# ddx23 Probable ATP-dependent RNA helicase DDX23 in Danio rerio [Q6P9Z2]

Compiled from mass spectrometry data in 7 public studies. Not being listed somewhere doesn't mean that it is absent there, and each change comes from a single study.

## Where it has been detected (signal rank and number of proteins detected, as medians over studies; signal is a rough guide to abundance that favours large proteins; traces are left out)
• PAC2 cells	#1500 of 6400 (1 study)
• sperm	#1400 of 4700 (1 study)
• liver	#2300 of 5200 (1 study)
• embryo	#2100 of 3800 (1 study)
• larval trunk	#3100 of 5700 (1 study)
• ventricle	#3400 of 5000 (1 study)
• atrium	#3600 of 5300 (1 study)

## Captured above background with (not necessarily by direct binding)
• BONCAT (DBCO-agarose click) pull-downs from whole zebrafish larvae; AHA-labeled (12 h, day) vs unlabeled control: 3.1x (n=3)